# CDKN2AIP, CDKN2A interacting protein, Sus scrofa

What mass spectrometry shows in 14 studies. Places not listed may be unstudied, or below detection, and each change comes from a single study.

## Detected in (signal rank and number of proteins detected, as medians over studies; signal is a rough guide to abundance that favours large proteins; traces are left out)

granulosa cells: rank 750 of 4300 (1 study)
lung: rank 1400 of 2800 (2 studies, 550 to 2200)
pancreatic ductal organoids: rank 2700 of 8300 (1 study)
peripheral blood mononuclear cells: rank 1600 of 2800 (1 study)
pancreas: rank 2700 of 6500 (2 studies, 2600 to 2800)
liver: rank 2500 of 5600 (1 study)
duodenum: rank 2200 of 3500 (1 study)
anterior pituitary cells: rank 3000 of 6400 (1 study)
left atrium: rank 2900 of 5200 (1 study)
right atrium: rank 2900 of 5200 (1 study)
right ventricle: rank 2900 of 5000 (1 study)
pituitary gland: rank 3400 of 6400 (1 study)
left ventricle: rank 3100 of 5000 (1 study)
longissimus dorsi muscle: rank 3300 of 5100 (1 study)
lung: rank 3700 of 6100 (1 study)